# submitted name: 22.0 kDa heat shock protein (LOC100284772) in Zea mays

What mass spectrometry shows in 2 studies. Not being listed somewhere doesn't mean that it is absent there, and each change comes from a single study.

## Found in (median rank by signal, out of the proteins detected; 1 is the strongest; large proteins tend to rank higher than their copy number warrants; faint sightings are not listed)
- root: rank 730 of 5200 (1 study)

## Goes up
- leaves of popcorn maize seedlings of the osmotic-sensitive inbred line 1877-3 | PEG osmotic stress vs control in sensitive line | 14× (n=3)

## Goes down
- roots of greenhouse-grown maize plants inoculated with Andropogon virginicus soil rhizobiota | drought (40% field capacity) vs ambient moisture (80% field capacity), both with autoclaved inoculum | 4.2× (n=3)